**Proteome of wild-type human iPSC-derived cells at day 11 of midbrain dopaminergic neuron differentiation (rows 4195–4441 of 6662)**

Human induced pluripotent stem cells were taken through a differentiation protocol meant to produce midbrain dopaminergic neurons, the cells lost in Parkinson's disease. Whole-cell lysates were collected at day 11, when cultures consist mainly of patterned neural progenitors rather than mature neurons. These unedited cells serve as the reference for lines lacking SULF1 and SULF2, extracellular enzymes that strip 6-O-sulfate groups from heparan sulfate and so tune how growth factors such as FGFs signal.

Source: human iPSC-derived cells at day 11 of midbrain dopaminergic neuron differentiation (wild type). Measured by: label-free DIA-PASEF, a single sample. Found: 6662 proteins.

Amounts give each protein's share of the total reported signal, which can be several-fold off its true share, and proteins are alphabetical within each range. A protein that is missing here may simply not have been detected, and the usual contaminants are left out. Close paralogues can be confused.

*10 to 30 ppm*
- Actin-related protein 5 (ACTR5)
- Arf-GAP with GTPase, ANK repeat and PH domain-containing protein 1 (AGAP1)
- Cytosolic carboxypeptidase 1 (AGTPBP1)
- A-kinase anchor protein 8 (AKAP8)
- RAC-beta serine/threonine-protein kinase (AKT2)
- RNA demethylase ALKBH5 (ALKBH5)
- Anaphase-promoting complex subunit 5 (ANAPC5)
- Anaphase-promoting complex subunit 7 (ANAPC7)
- Protein angel homolog 2 (ANGEL2)
- AP-1 complex subunit sigma-1A (AP1S1)
- Rho guanine nucleotide exchange factor 1 (ARHGEF1)
- Damage-control phosphatase ARMT1 (ARMT1)
- Arylsulfatase A (ARSA)
- Phospholipid-transporting ATPase IH (ATP11A)
- Sodium/potassium-transporting ATPase subunit beta-2 (ATP1B2)
- BBSome complex member BBS4 (BBS4)
- B-cell CLL/lymphoma 9 protein (BCL9)
- BMP-2-inducible protein kinase (BMP2K)
- Bromodomain-containing protein 1 (BRD1)
- Bromodomain-containing protein 7 (BRD7)
- BRI3-binding protein (BRI3BP)
- Cell adhesion molecule 1 (CADM1)
- Calpain-7 (CAPN7)
- 3-oxoacyl-[acyl-carrier-protein] reductase (CBR4)
- Protein Daple (CCDC88C)
- Cyclin-A2 (CCNA2)
- Pre-mRNA-processing factor 17 (CDC40)
- Cerebellar degeneration-related protein 2 (CDR2)
- Centromere protein C (CENPC)
- Centrosome-associated protein CEP250 (CEP250)
- Cilia- and flagella-associated protein 298 (CFAP298)
- Cingulin-like protein 1 (CGNL1)
- Chromatin assembly factor 1 subunit A (CHAF1A)
- Polyribonucleotide 5'-hydroxyl-kinase Clp1 (CLP1)
- CCR4-NOT transcription complex subunit 3 (CNOT3)
- Collagen alpha-2(I) chain (COL1A2)
- Collagen alpha-6(IV) chain (COL4A6)
- COMM domain-containing protein 1 (COMMD1)
- Cysteine-rich secretory protein LCCL domain-containing 1 (CRISPLD1)
- CTTNBP2 N-terminal-like protein (CTTNBP2NL)
- DDB1- and CUL4-associated factor 16 (DCAF16)
- Serine/threonine-protein kinase DCLK1 (DCLK1)
- Probable ATP-dependent RNA helicase DDX59 (DDX59)
- Desmin (DES)
- Dehydrogenase/reductase SDR family member 7B (DHRS7B)
- DmX-like protein 2 (DMXL2)
- DnaJ homolog subfamily B member 14 (DNAJB14)
- DnaJ homolog subfamily B member 2 (DNAJB2)
- DnaJ homolog subfamily B member 4 (DNAJB4)
- Deoxynucleotidyltransferase terminal-interacting protein 2 (DNTTIP2)
- EEF1A lysine methyltransferase 2 (EEF1AKMT2)
- EF-hand domain-containing protein 1 (EFHC1)
- EF-hand domain-containing protein D1 (EFHD1)
- Elongin-A (ELOA)
- Exonuclease 3'-5' domain-containing protein 2 (EXD2)
- Fanconi anemia group D2 protein (FANCD2)
- F-box/LRR-repeat protein 12 (FBXL12)
- F-box/WD repeat-containing protein 11 (FBXW11)
- FYVE, RhoGEF and PH domain-containing protein 1 (FGD1)
- Acidic fibroblast growth factor intracellular-binding protein (FIBP)
- Forkhead box protein P1 (FOXP1)
- Glutamate--cysteine ligase catalytic subunit (GCLC)
- Glycerophosphodiester phosphodiesterase 1 (GDE1)
- ADP-ribosylation factor-binding protein GGA1 (GGA1)
- Transcriptional activator GLI3 (GLI3)
- Glutamine synthetase (GLUL)
- Guanine nucleotide-binding protein subunit alpha-13 (GNA13)
- Guanine nucleotide-binding protein-like 3-like protein (GNL3L)
- G patch domain-containing protein 4 (GPATCH4)
- G-protein-signaling modulator 1 (GPSM1)
- HAUS augmin-like complex subunit 2 (HAUS2)
- Probable E3 ubiquitin-protein ligase HERC1 (HERC1)
- E3 ubiquitin-protein ligase HERC2 (HERC2)
- Hypoxia-inducible factor 1-alpha inhibitor (HIF1AN)
- Huntingtin-interacting protein 1-related protein (HIP1R)
- Hippocalcin-like protein 4 (HPCAL4)
- Estradiol 17-beta-dehydrogenase 11 (HSD17B11)
- Protein HTATIP2 (HTATIP2)
- Intercellular adhesion molecule 1 (ICAM1)
- Isocitrate dehydrogenase [NAD] subunit alpha, mitochondrial (IDH3A)
- Intraflagellar transport protein 25 homolog (IFT25)
- Immunoglobulin superfamily DCC subclass member 4 (IGDCC4)
- Protein IMPACT (IMPACT)
- Inverted formin-2 (INF2)
- Interferon regulatory factor 2-binding protein 2 (IRF2BP2)
- Isochorismatase domain-containing protein 2 (ISOC2)
- E3 ubiquitin-protein ligase Itchy homolog (ITCH)
- Integral membrane protein 2C (ITM2C)
- Junctional adhesion molecule B (JAM2)
- BTB/POZ domain-containing protein KCTD15 (KCTD15)
- Lysine-specific demethylase 5B (KDM5B)
- Kinesin-like protein KIF23 (KIF23)
- Kinesin-like protein KIFC1 (KIFC1)
- Kelch-like protein 42 (KLHL42)
- Lysine-rich nucleolar protein 1 (KNOP1)
- Lymphoid enhancer-binding factor 1 (LEF1)
- Leucyl-cystinyl aminopeptidase (LNPEP)
- Ly6/PLAUR domain-containing protein 1 (LYPD1)
- Amine oxidase [flavin-containing] A (MAOA)
- Protein max (MAX)
- Calcium uniporter protein, mitochondrial (MCU)
- GATOR2 complex protein MIOS (MIOS)
- Protein MIS12 homolog (MIS12)
- Target of rapamycin complex subunit LST8 (MLST8)
- Corrinoid adenosyltransferase MMAB (MMAB)
- Motile sperm domain-containing protein 2 (MOSPD2)
- U3 small nucleolar ribonucleoprotein protein MPP10 (MPHOSPH10)
- MRG/MORF4L-binding protein (MRGBP)
- Large ribosomal subunit protein uL14m (MRPL14)
- Large ribosomal subunit protein uL18m (MRPL18)
- Large ribosomal subunit protein mL41 (MRPL41)
- Large ribosomal subunit protein mL46 (MRPL46)
- Large ribosomal subunit protein mL51 (MRPL51)
- Small ribosomal subunit protein mS25 (MRPS25)
- Small ribosomal subunit protein mS31 (MRPS31)
- 5-formyltetrahydrofolate cyclo-ligase (MTHFS)
- Mevalonate kinase (MVK)
- c-Myc-binding protein (MYCBP)
- NADPH-dependent diflavin oxidoreductase 1 (NDOR1)
- Protein NDRG3 (NDRG3)
- NADH dehydrogenase [ubiquinone] 1 beta subcomplex subunit 3 (NDUFB3)
- NADH dehydrogenase [ubiquinone] iron-sulfur protein 4, mitochondrial (NDUFS4)
- NADH dehydrogenase [ubiquinone] iron-sulfur protein 5 (NDUFS5)
- NADH dehydrogenase [ubiquinone] iron-sulfur protein 6, mitochondrial (NDUFS6)
- Adaptin ear-binding coat-associated protein 2 (NECAP2)
- Sialidase-1 (NEU1)
- Merlin (NF2)
- Nuclear factor NF-kappa-B p100 subunit (NFKB2)
- NFU1 iron-sulfur cluster scaffold homolog, mitochondrial (NFU1)
- Na(+)/H(+) exchange regulatory cofactor NHE-RF2 (NHERF2)
- Uncharacterized protein NKAPD1 (NKAPD1)
- Notchless protein homolog 1 (NLE1)
- Neuroligin-3 (NLGN3)
- COUP transcription factor 2 (NR2F2)
- Nurim (NRM)
- U8 snoRNA-decapping enzyme (NUDT16)
- Nucleoporin NUP42 (NUP42)
- 5-oxoprolinase (OPLAH)
- Oxysterol-binding protein-related protein 1 (OSBPL1A)
- Esterase OVCA2 (OVCA2)
- Platelet-activating factor acetylhydrolase 2, cytoplasmic (PAFAH2)
- 4'-phosphopantetheine phosphatase (PANK4)
- Pyruvate carboxylase, mitochondrial (PC)
- Myomegalin (PDE4DIP)
- 6-phosphofructo-2-kinase/fructose-2,6-bisphosphatase 2 (PFKFB2)
- 6-phosphofructo-2-kinase/fructose-2,6-bisphosphatase 3 (PFKFB3)
- Phosphatidylinositol 4-phosphate 5-kinase type-1 gamma (PIP5K1C)
- Homeobox protein PKNOX2 (PKNOX2)
- Plakophilin-4 (PKP4)
- Polyamine-modulated factor 1 (PMF1)
- DNA-directed RNA polymerase III subunit RPC4 (POLR3D)
- DNA-directed RNA polymerase III subunit RPC5 (POLR3E)
- Protoporphyrinogen oxidase (PPOX)
- 5'-AMP-activated protein kinase catalytic subunit alpha-1 (PRKAA1)
- 5'-AMP-activated protein kinase subunit beta-1 (PRKAB1)
- Protein arginine N-methyltransferase 6 (PRMT6)
- Phosphoribosyltransferase domain-containing protein 1 (PRTFDC1)
- Receptor-type tyrosine-protein phosphatase alpha (PTPRA)
- Peptidyl-tRNA hydrolase 2, mitochondrial (PTRH2)
- Pumilio homolog 2 (PUM2)
- Glutamine and serine-rich protein 1 (QSER1)
- Ran-binding protein 6 (RANBP6)
- Retinoblastoma-associated protein (RB1)
- RNA-binding protein 47 (RBM47)
- RNA-binding protein 7 (RBM7)
- Recombining binding protein suppressor of hairless (RBPJ)
- Transcription factor p65 (RELA)
- N-acylglucosamine 2-epimerase (RENBP)
- Oligoribonuclease, mitochondrial (REXO2)
- E3 ubiquitin-protein transferase RMND5A (RMND5A)
- Ribonuclease H2 subunit C (RNASEH2C)
- E3 ubiquitin-protein ligase RNF114 (RNF114)
- E3 ubiquitin-protein ligase RNF126 (RNF126)
- E3 ubiquitin-protein ligase RNF170 (RNF170)
- E3 ubiquitin-protein ligase RNF31 (RNF31)
- Ribosomal protein S6 kinase alpha-1 (RPS6KA1)
- Ribosomal protein S6 kinase beta-1 (RPS6KB1)
- Regulatory-associated protein of mTOR (RPTOR)
- Protein RUFY3 (RUFY3)
- Sterile alpha motif domain-containing protein 1 (SAMD1)
- Suppressor APC domain-containing protein 2 (SAPCD2)
- Protein SCAF11 (SCAF11)
- Secretory carrier-associated membrane protein 4 (SCAMP4)
- Stearoyl-CoA desaturase 5 (SCD5)
- Sentrin-specific protease 3 (SENP3)
- Plasma protease C1 inhibitor (SERPING1)
- Vesicle transport protein SFT2C (SFT2D3)
- SH3 domain-binding glutamic acid-rich-like protein 2 (SH3BGRL2)
- Peroxisomal membrane protein PMP34 (SLC25A17)
- SLC35A4 upstream open reading frame protein (SLC35A4)
- SWI/SNF-related matrix-associated actin-dependent regulator of chromatin subfamily A containing DEAD/H box 1 (SMARCAD1)
- Structural maintenance of chromosomes protein 6 (SMC6)
- Sorting nexin-8 (SNX8)
- Superoxide dismutase [Mn], mitochondrial (SOD2)
- Spermatogenesis-associated protein 33 (SPATA33)
- SPRY domain-containing protein 4 (SPRYD4)
- SPRY domain-containing protein 7 (SPRYD7)
- Sequestosome-1 (SQSTM1)
- Signal recognition particle receptor subunit alpha (SRPRA)
- Syntaxin-12 (STX12)
- Syntaxin-5 (STX5)
- Transcription initiation protein SPT3 homolog (SUPT3H)
- Switch-associated protein 70 (SWAP70)
- Synapse-associated protein 1 (SYAP1)
- Translational activator of cytochrome c oxidase 1 (TACO1)
- TATA box-binding protein-associated factor RNA polymerase I subunit A (TAF1A)
- TBC1 domain family member 17 (TBC1D17)
- Transcription elongation factor A protein-like 4 (TCEAL4)
- Tectonic-3 (TCTN3)
- Tudor domain-containing protein 7 (TDRD7)
- Homeobox protein TGIF1 (TGIF1)
- Threonine synthase-like 1 (THNSL1)
- Thy-1 membrane glycoprotein (THY1)
- Mitochondrial import inner membrane translocase subunit Tim8 B (TIMM8B)
- Complex I assembly factor TMEM126B, mitochondrial (TMEM126B)
- Transmembrane protein 181 (TMEM181)
- Protein O-mannosyl-transferase TMTC3 (TMTC3)
- TRAF2 and NCK-interacting protein kinase (TNIK)
- Tetratricopeptide repeat protein 39C (TTC39C)
- TELO2-interacting protein 2 (TTI2)
- Ubiquitin-conjugating enzyme E2 Q1 (UBE2Q1)
- Ubiquitin-protein ligase E3C (UBE3C)
- Ubiquitin-conjugating enzyme E2 variant 3 (UEVLD)
- Ufm1-specific protease 2 (UFSP2)
- E3 ubiquitin-protein ligase UHRF2 (UHRF2)
- Uridine phosphorylase 1 (UPP1)
- Vang-like protein 2 (VANGL2)
- von Hippel-Lindau disease tumor suppressor (VHL)
- Vacuolar protein sorting-associated protein 26C (VPS26C)
- WD repeat-containing protein 37 (WDR37)
- tRNA (guanine-N(7)-)-methyltransferase non-catalytic subunit WDR4 (WDR4)
- WD repeat-containing protein 46 (WDR46)
- WD repeat-containing protein 74 (WDR74)
- WD repeat domain-containing protein 83 (WDR83)
- WD repeat-containing protein 91 (WDR91)
- Protein Wiz (WIZ)
- Protein Wnt-5a (WNT5A)
- Tyrosine--tRNA ligase, mitochondrial (YARS2)
- Protein yippee-like 5 (YPEL5)
- Threonylcarbamoyl-AMP synthase (YRDC)
- YTH domain-containing protein 1 (YTHDC1)
- Zinc finger and BTB domain-containing protein 10 (ZBTB10)
- Palmitoyltransferase ZDHHC13 (ZDHHC13)
- Zinc finger protein OZF (ZNF146)
- Zinc finger protein 264 (ZNF264)
- Zinc finger protein 593 (ZNF593)
- Zinc finger protein 618 (ZNF618)